# NUB1, Negative regulator of ubiquitin like proteins 1, Gallus gallus [E1BZ00]

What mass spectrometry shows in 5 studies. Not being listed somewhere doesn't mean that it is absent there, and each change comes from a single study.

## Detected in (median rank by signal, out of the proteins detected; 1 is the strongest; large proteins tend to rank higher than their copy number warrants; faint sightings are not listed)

- bursa of Fabricius (Gallus gallus with Reticuloendotheliosis virus) [no. 2400 of 5600 (1 study)]
- DT40 cells [no. 2600 of 5100 (2 studies)]
- liver [no. 3500 of 5300 (1 study)]

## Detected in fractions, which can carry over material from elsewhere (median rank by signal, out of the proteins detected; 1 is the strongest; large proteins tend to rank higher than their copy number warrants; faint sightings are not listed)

- DT40 cells, chromatin [no. 1300 of 5700 (1 study)]

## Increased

- day 15 vs day 1 of chondrogenic culture — chondrogenic micromass cultures from chicken embryonic limb bud chondroprogenitor cells — 2.2x (n=3)